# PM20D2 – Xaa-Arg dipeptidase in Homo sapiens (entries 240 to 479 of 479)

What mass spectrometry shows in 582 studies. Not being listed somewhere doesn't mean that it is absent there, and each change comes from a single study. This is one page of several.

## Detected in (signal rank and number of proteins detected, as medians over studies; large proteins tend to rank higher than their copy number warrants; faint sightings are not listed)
- hTERT RPE-1 cells — rank 3500 of 7800 (2 studies, 2600 to 4500)
- CD4+ T cells — rank 3500 of 7700 (2 studies, 3100 to 4000)
- placenta barrier model — rank 3400 of 7200 (1 study)
- LOUCY cells — rank 2500 of 3600 (1 study)
- NIH:OVCAR-3 cells — rank 2900 of 4900 (1 study)
- 22Rv1 cells — rank 3400 of 6700 (3 studies, 3300 to 4000)
- pancreatic stellate cells — rank 2700 of 4200 (1 study)
- SW1990 cells — rank 3400 of 7000 (1 study)
- Ishikawa cells — rank 3000 of 5400 (2 studies, 1900 to 4200)
- MelJuSo cells — rank 3400 of 6700 (1 study)
- ES-2 cells — rank 2900 of 4800 (1 study)
- colon mucosa — rank 2700 of 4100 (2 studies, 2300 to 3100)
- A549 cells (Homo sapiens with Severe acute respiratory syndrome coronavirus 2) — rank 3200 of 6000 (2 studies, 2800 to 3700)
- MUTZ-3 cells — rank 2700 of 4200 (1 study)
- ovarian clear cell carcinoma cells — rank 3300 of 6100 (1 study)
- A549 cells (Homo sapiens with Influenza A virus) — rank 3500 of 7100 (4 studies, 2500 to 4100)
- gastric cancer cell lines — rank 3700 of 7500 (1 study)
- pancreatic tumor — rank 3900 of 8200 (2 studies, 2500 to 5300)
- JHOC-5 cells — rank 3600 of 6900 (2 studies, 2800 to 4300)
- peripheral blood mononuclear cells — rank 3400 of 6300 (2 studies, 3400 to 3500)
- colon — rank 3200 of 5600 (2 studies, 2800 to 3700)
- BLM cells — rank 3800 of 7700 (1 study)
- HaCaT cells — rank 4100 of 9000 (2 studies, 3300 to 4900)
- carotid atherosclerotic plaque — rank 2900 of 4400 (1 study)
- MCF7 cells — rank 3800 of 7900 (6 studies, 2500 to 4800)
- dental pulp stem cells — rank 2900 of 4400 (1 study)
- Capan-2 cells — rank 3000 of 4900 (1 study)
- HFFF-TERT fibroblasts (Homo sapiens with Human betaherpesvirus 5) — rank 3800 of 7800 (1 study)
- stem cell-derived islets — rank 3000 of 4700 (1 study)
- brain organoids (Homo sapiens with Oropouche virus) — rank 3200 of 5200 (1 study)
- exocrine pancreas — rank 3400 of 5800 (2 studies, 2900 to 3900)
- fibroblasts — rank 3800 of 7500 (2 studies, 3600 to 4100)
- PANC-1 cells — rank 4000 of 7800 (3 studies, 3800 to 5100)
- SK-N-BE(2)-C cells — rank 3100 of 4700 (1 study)
- N/TERT keratinocytes — rank 3100 of 4700 (1 study)
- D283 Med cells — rank 4400 of 9600 (1 study)
- JeKo-1 cells — rank 3400 of 5500 (1 study)
- pancreatic duct-like organoids — rank 3200 of 5000 (2 studies, 2500 to 3900)
- Huh7 cells (Homo sapiens with MERS coronavirus) — rank 3800 of 6900 (1 study)
- MD55A3 cells — rank 4000 of 7700 (1 study)
- telencephalic organoids — rank 3500 of 5900 (1 study)
- skin — rank 3300 of 5300 (2 studies, 3100 to 3600)
- embryoid bodies — rank 3900 of 7200 (1 study)
- right atrium — rank 3300 of 5200 (1 study)
- thoracic aorta — rank 3800 of 6800 (1 study)
- HEL92.1.7 cells — rank 3500 of 5800 (1 study)
- ovarian tumor — rank 4200 of 8100 (2 studies, 3300 to 5100)
- HFFF2 cells (Homo sapiens with Human betaherpesvirus 5) — rank 3800 of 6800 (1 study)
- LM2 cells — rank 4000 of 7400 (1 study)
- fibroblasts (Homo sapiens with Murine respirovirus) — rank 4000 of 7300 (1 study)
- T24 cells — rank 3600 of 5700 (3 studies, 1100 to 3800)
- jejunal mucosa — rank 3800 of 6400 (1 study)
- HT-1080 cells — rank 4300 of 8200 (3 studies, 740 to 5400)
- lung — rank 4700 of 9800 (2 studies, 4100 to 5400)
- HEK293T cells (Homo sapiens with Severe acute respiratory syndrome coronavirus 2) — rank 3500 of 5200 (1 study)
- KURAMOCHI cells — rank 3400 of 5100 (1 study)
- MDA-MB-231-LM2 cells — rank 3600 of 5600 (1 study)
- K029A cells — rank 3800 of 6300 (1 study)
- A375 cells — rank 4100 of 7100 (4 studies, 3900 to 4900)
- SK-MEL-28 cells — rank 5000 of 11000 (1 study)
- medulloblastoma — rank 4300 of 7700 (2 studies, 2900 to 5700)
- OVCAR-3 cells — rank 4500 of 8700 (2 studies, 3700 to 5400)
- SU.86.86 cells — rank 4400 of 7900 (1 study)
- PNT1A cells — rank 3600 of 5300 (1 study)
- AGS cells — rank 3600 of 5300 (3 studies, 3300 to 3600)
- PEO1 cells — rank 3900 of 6300 (1 study)
- osteosarcoma cells — rank 4200 of 7100 (1 study)
- THP-1 macrophages — rank 3700 of 5600 (3 studies, 3200 to 4800)
- BT-549 cells — rank 4400 of 7500 (1 study)
- DAOY cells — rank 4200 of 7000 (1 study)
- luminal progenitor cells — rank 3900 of 5800 (1 study)
- esophagus — rank 4000 of 6000 (1 study)
- NCI-H1975 cells — rank 4600 of 7900 (1 study)
- induced pluripotent stem cells — rank 4400 of 7200 (3 studies, 3800 to 6000)
- SK-MEL-147 cells — rank 4600 of 8000 (1 study)
- kidney — rank 4100 of 6400 (1 study)
- breast tumor — rank 4300 of 6700 (1 study)
- AC16 cells — rank 4200 of 6500 (2 studies, 4100 to 4300)
- kidney tubular epithelial cells — rank 5000 of 9200 (1 study)
- K562 cells — rank 4700 of 8100 (3 studies, 3600 to 5300)
- double-positive cells — rank 4000 of 5800 (1 study)
- embryonic stem cells — rank 5000 of 9000 (1 study)
- HUVEC-CS cells — rank 4100 of 5900 (1 study)
- myocardium — rank 4100 of 6000 (1 study)
- WM239A cells — rank 4500 of 7200 (1 study)
- patient-derived tumoroids — rank 4400 of 6600 (1 study)
- kidney cortex — rank 4300 of 6200 (1 study)
- HMC3 cells — rank 4900 of 8200 (1 study)
- skin tumor — rank 4400 of 6500 (1 study)
- KYSE-270 cells — rank 5000 of 8300 (1 study)
- KM12C cells — rank 4500 of 6800 (1 study)
- IMR-90 cells — rank 4800 of 7500 (1 study)
- foreskin fibroblasts — rank 4700 of 7200 (1 study)
- BJ-5ta cells — rank 4500 of 6400 (1 study)
- iPSC-derived midbrain progenitor cells — rank 4600 of 6700 (1 study)
- THP-1 macrophages (Homo sapiens with Vaccinia virus) — rank 4800 of 7200 (1 study)
- giant cell tumor of bone cells — rank 4800 of 7000 (1 study)
- SK-MEL-2 cells — rank 5200 of 8000 (1 study)
- medulloblastoma tumor — rank 5800 of 8300 (1 study)
- 1321N1 cells — rank 7500 of 11000 (1 study)

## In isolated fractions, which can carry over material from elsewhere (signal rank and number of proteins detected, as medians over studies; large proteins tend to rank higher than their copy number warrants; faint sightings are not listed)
- seminal plasma, extracellular vesicles — rank 450 of 2200 (1 study)
- retina, lysis buffer extract — rank 660 of 4400 (1 study)
- HEK293 cells, cytosol — rank 670 of 3500 (1 study)
- Jurkat cells, extracellular vesicles — rank 730 of 4100 (2 studies, 210 to 1300)
- HEK293 cells, culture medium — rank 730 of 2500 (1 study)
- HEK293F cells, cytoplasm — rank 1200 of 5700 (1 study)
- colorectal cancer organoids, culture medium — rank 1000 of 3700 (1 study)
- fibroblasts, cytosol (Homo sapiens with Murine respirovirus) — rank 1300 of 5900 (1 study)
- fibroblasts, cytosol — rank 1300 of 6100 (1 study)

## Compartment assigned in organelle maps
- cytosol — U2OS cells, NCI-H2009 cells, Flp-In 293 cells, HEK293 cells, A549 cells

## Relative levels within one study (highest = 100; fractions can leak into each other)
- haematopoietic and lymphoid cancer cell lines 100, large intestine cancer cell lines 70, ovary cancer cell lines 61, endometrium cancer cell lines 52, down to central nervous system cancer cell lines 14
- HCC1937 cells 100, HCC1187 cells 91, LCC2 cells 86, BT-549 cells 66, down to SK-BR-3 cells 39
- HCC1143 cells 100, SUM149PT cells 93, CAL-51 cells 72, HCC38 cells 62, down to T47D cells 24
- RKO cells 100, HT-29 cells 79, induced pluripotent stem cells 43
- embryoid bodies 100, embryonic stem cells 57, foreskin fibroblasts 39
- EOL-1 cells 100, OCI-AML2 cells 72, PL-21 cells 61, ME-1 cells 55, down to SET-2 cells 3
- NALL-1 cells 100, ALL-PO cells 94, COG-LL-394h cells 89, ALL-SIL cells 84, down to COG-LL-356h cells 29
- COR-L24 cells 100, TT cells 97, SU.86.86 cells 37, KYSE-270 cells 26
- Jurkat cells 100, HEK293T cells 80, CAL-33 cells 22, SK-N-AS cells 13
- HLE cells 100, HLF cells 53, HepG2 cells 44, PLC/PRF/5 cells 41, down to SNU-182 cells 5
- Jurkat cells 100, A431 cells 90, NCI-H2030 cells 68, BLM cells 53, down to MCF7 cells 15
- Panc 10.05 cells 100, SW1990 cells 44, MIA PaCa-2 cells 44, PANC-1 cells 26, down to HPAC cells 9
- HLE cells 100, HLF cells 53, HepG2 cells 44, PH5CH-LTm cells 41, down to SNU-182 cells 5
- CaOV3 cells 100, SK-OV-3 cells 95, IGROV1 cells 92, JHOC-5 cells 74, down to KURAMOCHI cells 46
- NOMO-1 cells 100, MOLM-16 cells 17, K562 cells 6

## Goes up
- primary B cells isolated from human peripheral blood and cultured; EBV infection (4 days) vs uninfected: 1.9× (n=3)
- primary B cells isolated from human peripheral blood and cultured; EBV infection (7 days) vs uninfected: 2× (n=3)
- primary B cells isolated from human peripheral blood and cultured; EBV infection (14 days) vs uninfected: 1.5× (n=3)
- primary normal human bronchial epithelial cells (NHBE) grown in culture; SARS-CoV-2 infection vs mock, both vehicle-treated: 2.1× (n=6)
- human Calu-3 cells; SARS-CoV-2 infection (24 h) vs mock: 1.6× (n=3)
- embryoid bodies differentiated from human H9 embryonic stem cells vs human H9 embryonic stem cells; embryoid body differentiation vs undifferentiated stem cells: 1.7× (n=3)
- laser-microdissected epithelial cells from human fallopian tube lesions and high-grade serous carcinoma; STIL vs FOXJ1-negative epithelium: 1.6× (n=8)
- human HCT116 colorectal cancer cells; BRG1 knockout after 8 months vs early time point: 1.5× (n=2)
- human HEK293T cells; 10-fold excess cysteine vs complete medium (24 h): 1.7× (n=4)
- secreted proteins in serum-free conditioned medium of human HS-5 bone marrow stromal cells; LYN knockout vs wild type: quantified only in LYN KO (n=3)
- human induced pluripotent stem cells 201B7 vs human dermal fibroblasts HDF1388 in culture; iPSC 201B7 vs parental dermal fibroblasts: 2.4× (n=3)
- human iPSC-derived cardiomyocytes; day 60 vs day 5 of maturation, wild type: 7.1× (n=3)
- human iPSC-derived cardiomyocytes; day 60 vs day 5 of maturation, cTnC D65A mutant: 16× (n=3)
- human K029A melanoma cells; chronic BRAF-inhibitor resistant vs parental, both DMSO-treated: 3.7× (n=3)
- human K029A melanoma cells; pitavastatin plus GGPP vs pitavastatin alone, in BRAF-inhibitor resistant cells: 1.3× (n=3)
- immortalized human KM155C25 skeletal muscle satellite cells; differentiation day 3 (72 h) vs proliferating myoblasts (day -1): 1.7× (n=3)
- immortalized human KM155C25 skeletal muscle satellite cells; differentiation day 4 (96 h) vs proliferating myoblasts (day -1): 2.4× (n=3)
- liver tissue from patients with hepatocellular carcinoma; hepatocellular carcinoma tumor vs adjacent non-tumor tissue: 4.6× (n=124)
- fresh-frozen tumour tissue from patients with liver or bile duct cancers; hepatocellular carcinoma vs intrahepatic cholangiocarcinoma on normal liver: 4.7× (n=6)
- early-stage non-small cell lung cancer tumours; large cell neuroendocrine carcinoma vs adenocarcinoma: 1.7× (n=10)
- pancreatic cells differentiated in vitro from human embryonic stem cell line HUES8; day 59 duct-like organoids vs day 13 pancreatic progenitors: 1.6× (n=3)
- human PaTu-8902 pancreatic cancer cells; 5 uM brequinar (7 days) vs DMSO: 1.4× (n=3)
- human naive pluripotent stem cells differentiated in 2D culture toward trophectoderm; 2% DMSO vs N2B27 medium without DMSO: 1.7×
- human U-2 OS osteosarcoma cells; IFN-γ (24 h) vs untreated control at 24 h: quantified only in IFN-γ 24 h (n=3)

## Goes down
- human 1BR3-hTERT immortalized fibroblasts; 6 Gy irradiation (48 h) vs untreated, in PBRM1 knockout cells: 1.6× (n=2)
- human 22Rv1 prostate cancer cells vs human RWPE-1 benign prostate epithelial cells; 22Rv1 prostate cancer cells vs benign RWPE-1 cells, both in MEM: 3× (n=3)
- human A375 melanoma cells; vemurafenib (24 h) vs untreated: 2.1× (n=3)
- human A375 melanoma cells; CR-1-31-B (10 nM, 36 h) vs DMSO: 2.2× (n=4)
- human A549 lung adenocarcinoma cells; bleomycin (60 ug/mL, 72 h) vs DMSO control: 1.9× (n=5)
- human acute myeloid leukaemia cells; TGS1 knockdown vs control shRNA: 1.7× (n=3)
- brain organoids derived from human induced pluripotent stem cells; prototypic OROV BeAn infection vs mock: 1.9× (n=3)
- human BT-549 breast cancer cells vs human MCF-10A breast epithelial cells; BT-549 triple-negative breast cancer cells vs non-tumorigenic MCF-10A cells: 2.3× (n=9)
- chondrocytes freshly isolated from knee cartilage of people with osteoarthritis; high-grade (degraded) vs low-grade (intact) cartilage from the same patients: 1.3× (n=68)
- cultured human cells; FBL knockdown vs scrambled control, 48 h: 1.4× (n=3)
- cultured human cells; FBL knockdown vs scrambled control, 96 h: 1.8× (n=3)
- cultured human cells; STM METTL3 inhibitor vs DMSO: 1.3× (n=4)
- human neocortex-derived neuroepithelial stem cell cultures; 30 days of differentiation vs undifferentiated stem cells: 4.3× (n=3)
- human neocortex-derived neuroepithelial stem cell cultures; 60 days of differentiation vs undifferentiated stem cells: 4.3× (n=3)
- human neocortex-derived neuroepithelial stem cell cultures; 90 days of differentiation vs undifferentiated stem cells: 3.7× (n=3)
- human neocortex-derived neuroepithelial stem cell cultures; 120 days of differentiation vs undifferentiated stem cells: 8.7× (n=2)
- FACS-sorted erythroid cells from in vitro differentiation of human CD34+ hematopoietic stem and progenitor cells; orthochromatic stage vs polychromatophilic stage: 1.8× (n=4)
- human gingival fibroblasts cultured in vitro; HSV-1 infection 36 h vs 0 h: 1.7× (n=3)
- human gingival fibroblasts cultured in vitro; HSV-1 infection 72 h vs 0 h: 1.7× (n=3)
- patient-derived GNS166 glioma stem cells cultured as adherent neural stem cell cultures; 5 µM FRB56 vs untreated: 1.5× (n=4)
- human GSC456 glioblastoma stem cells; YRDC knockdown vs control knockdown, both in high threonine medium: 1.5× (n=4)
- human HCC827 lung adenocarcinoma cells; gefitinib-resistant HCC827/GR vs parental HCC827: 2.3× (n=3)
- human HCCLM3 hepatocellular carcinoma cells; TGFB1 (10 ng/mL, 48 h) vs untreated: 3.2× (n=3)
- CD34-positive hematopoietic stem cells from mobilized peripheral blood of healthy donors, expanded in vitro; 14 days on 2D polystyrene vs day 0: 1.9× (n=4)
- CD34-positive hematopoietic stem cells from mobilized peripheral blood of healthy donors, expanded in vitro; 14 days on 3D PDMS scaffolds vs day 0: 1.7× (n=4)
- human HT-1080 fibrosarcoma cells; miR-940 overexpression vs control pre-miR transfection: quantified only in control miR (n=4)
- human imBMEP-A immortalized bone marrow erythroid progenitor cells; day 7 vs day 0 of differentiation: 6× (n=8)
- NP-40-soluble fraction of human IMR90 lung fibroblasts; replicative senescent vs proliferative, both ATP-supplemented: 1.5× (n=4)
- proliferative early-passage human IMR90 lung fibroblasts; Inflachromene (5 days) vs untreated: 2× (n=3)
- proliferative early-passage human IMR90 lung fibroblasts; hydrogen peroxide (2 h, lysed 24 h later) vs untreated: 1.5× (n=3)
- H9 human embryonic stem cells differentiating into induced neurons by NGN2 induction; day 4 vs day 0 of neuronal differentiation: 3.6× (n=2)
- H9 human embryonic stem cells differentiating into induced neurons by NGN2 induction; day 6 vs day 0 of neuronal differentiation: 3.6× (n=2)
- H9 human embryonic stem cells differentiating into induced neurons by NGN2 induction; day 8 vs day 0 of neuronal differentiation: 3.9× (n=2)
- H9 human embryonic stem cells differentiating into induced neurons by NGN2 induction; day 10 vs day 0 of neuronal differentiation: 3.9× (n=2)
- H9 human embryonic stem cells differentiating into induced neurons by NGN2 induction; day 12 vs day 0 of neuronal differentiation: 3.3× (n=2)
- human iPSC-derived cells carrying doxycycline-inducible NGN2, cultured feeder-free; day 7 of neuronal induction vs undifferentiated iPSCs: quantified only in iPSC (n=3)
- human iPSC-derived cells carrying doxycycline-inducible NGN2, cultured feeder-free; day 14 of neuronal induction vs undifferentiated iPSCs: 2.3× (n=3)
- human jejunal enteroids derived from adult stem cells; basal-out suspension culture vs Matrigel culture, both in differentiation medium for 6 days: 1.6× (n=4)
- human jejunal enteroids derived from adult stem cells; apical-out suspension culture vs Matrigel culture, both in differentiation medium for 6 days: 2.6× (n=4)
- human JeKo-1 mantle cell lymphoma cells with CRISPR activation; CTL019 CAR-T cells (3 days) vs no CAR-T cells, non-targeting control: 1.7× (n=3)
- human Jurkat T cells; activation for 18 h vs unstimulated: 1.5× (n=3)
- human K029A melanoma cells; pitavastatin (24 h) vs DMSO, in BRAF-inhibitor resistant cells: 1.4× (n=3)
- human LNCaP prostate cancer cells vs human RWPE-1 benign prostate epithelial cells; LNCaP prostate cancer cells vs benign RWPE-1 cells, both in MEM: quantified only in RWPE-1 MEM (n=3)
- human MCF10A cells; TGF-β1 (10 days) vs untreated: 3.9× (n=2)
- human MDA-MB-231 breast cancer cells; palbociclib (7 days) vs DMSO, in serum-containing medium: 2.1× (n=2)
- human MDA-MB-231 breast cancer cells; palbociclib (7 days) vs DMSO, serum-free medium for the last 24 h: 1.8× (n=3)
- serum-free culture medium of human MDA-MB-231 breast cancer cells; palbociclib (7 days) vs DMSO: 1.8× (n=3)
- human MDA-MB-468 breast cancer cells; CD44 siRNA knockdown vs control: 1.3× (n=3)
- human PC3 prostate cancer cells vs human RWPE-1 benign prostate epithelial cells; PC3 prostate cancer cells vs benign RWPE-1 cells, both in MEM: 3.8× (n=3)
- human ReNcell neural stem cells differentiated into neurons; day 3 vs day 0 of neuronal induction, 2D culture: 1.6× (n=2)
- human ReNcell neural stem cells differentiated into neurons; day 8 vs day 0 of neuronal induction, 2D culture: 2.4× (n=2)
- human ReNcell neural stem cells differentiated into neurons; day 18 vs day 0 of neuronal induction, 2D culture: 2× (n=2)
- human ReNcell neural stem cells differentiated into neurons; day 8 vs day 0 of neuronal induction, 3D culture: 1.4× (n=2)
- human ReNcell neural stem cells differentiated into neurons; day 18 vs day 0 of neuronal induction, 3D culture: 1.6× (n=2)
- human RPE1 cells arrested in G1 with palbociclib; palbociclib 6 days vs 2 days: 2× (n=3)
- human RPE1 cells arrested in G1 with palbociclib; palbociclib alone (enlarged) vs palbociclib plus Torin1 for 6 days: 2.2× (n=3)
- human SH-SY5Y neuroblastoma cells; differentiated vs undifferentiated, wild type: 3× (n=3)
- human SH-SY5Y neuroblastoma cells; FT671 vs DMSO, undifferentiated: 1.6× (n=3)
- human SH-SY5Y neuroblastoma cells; differentiation for 10 days vs undifferentiated, wild type: 1.5× (n=3)
- human SK-MEL-2 melanoma cells; CDS2 knockout vs control sgRNA: 2.1× (n=4)
- formalin-fixed paraffin-embedded soft tissue sarcoma tumours from patients; leiomyosarcoma vs undifferentiated pleomorphic sarcoma: 3× (n=10)
- PMA-differentiated human THP-1 macrophages vs human THP-1 cells; PMA-differentiated M0 macrophages vs undifferentiated THP-1 monocytes: 6.5× (n=3)
- PMA-differentiated human THP-1 macrophages; M1-like polarization (IFN-gamma + LPS) vs M0 macrophages: 1.6× (n=3)
- human WaGa Merkel cell carcinoma cells; TA shRNA knockdown vs no knockdown, both with doxycycline for 9 days: 2× (n=3)
- human WaGa Merkel cell carcinoma cells; TA shRNA knockdown vs wild type (10 days): 2× (n=3)

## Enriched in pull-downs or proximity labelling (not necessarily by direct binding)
- anti-FLAG pull-downs from human HEK293T cells; FLAG-SCRIB pull-down vs control pull-down: 570× (n=9)
- anti-FLAG pull-downs from human HEK293T cells; FLAG-Nup50 (aa 1-120) pull-down vs empty vector: quantified only in FLAG-Nup50 1-120 (n=3)
- RIME pull-downs from human MCF7 cells; anti-ER pull-down vs rabbit IgG, both DMSO-treated: quantified only in ER DMSO (n=4)
- RIME pull-downs from human MCF7 cells; anti-ER pull-down vs rabbit IgG, both Nutlin-treated: quantified only in ER Nutlin (n=4)
- anti-FLAG pull-downs from human MDA-MB-231 cells; Flag-UBL3 pull-down vs Flag empty vector: 11× (n=3)
- anti-FLAG pull-downs from human MDA-MB-231 cells; Flag-UBL3 pull-down vs Flag-UBL3 C113/114A mutant pull-down: 10× (n=3)
- GFP-Trap pull-downs from transfected human RPE-1 cells; LAMTOR1-GFP pull-down vs GFP alone, in USP32 wild-type cells: quantified only in USP32 WT (n=3)

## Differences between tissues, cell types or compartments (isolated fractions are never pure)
- Homo sapiens A549 cells; late vs early endosomes, infected without amphotericin B: 1.7× higher (n=3)
- Homo sapiens; cancer-associated fibroblasts vs cancer cell lines: 8.2× lower (n=3)
- Homo sapiens CD4+ T cells; nucleus vs cytosol, resting cells: 1.8× lower (n=3)
- Homo sapiens CD4+ T cells; membrane/organelle fraction vs cytosol, resting cells: 2.2× lower (n=3)
- conditioned medium of human DiFi colorectal cancer cells; exomeres vs extracellular vesicle pellet, 2D culture: 4.4× lower (n=3)
- conditioned medium of human DiFi colorectal cancer cells; supermeres vs extracellular vesicle pellet, 2D culture: 8.1× lower (n=3)
- laser-microdissected epithelial cells from human fallopian tube lesions and high-grade serous carcinoma; FOXJ1-positive vs FOXJ1-negative epithelium: 1.6× lower (n=25)
- Homo sapiens; HCT116 vs HCT15 cells, both with BSA vehicle: 1.9× lower (n=6)
- Homo sapiens HEK293F cells; nuclear fraction vs cytoplasmic fraction: 2.7× lower (n=4)
- human HEK293T cells expressing cleavable epitope-tagged REEP5; microsomes vs cell lysate: 1.5× lower (n=3)
- Homo sapiens; HLE cells vs PH5CH hepatocytes: 2.3× higher (n=3)
- Homo sapiens; HT-29 cells vs iPSCs: 1.8× higher (n=3)
- Homo sapiens; hiPS cells vs HEK293 cells, both carrying inducible KRAB-dCas9: 72× lower (n=3)
- Homo sapiens; KURAMOCHI vs CAOV3 cells: 2.2× lower (n=6)
- Homo sapiens; MCF-7 vs HEK293 cells: 9.9× lower (n=3)
- human neural stem cells; nucleus vs cytosol: 2.1× lower (n=4)
- Homo sapiens; hSYN1::dTomato+ neurons vs SOX2::EGFP+ progenitors at day 40: 2.1× lower (n=3)
- Homo sapiens; islets vs exocrine tissue, non-pregnant: 1.5× higher (n=6)
- Homo sapiens; RKO cells vs iPSCs: 2.3× higher (n=3)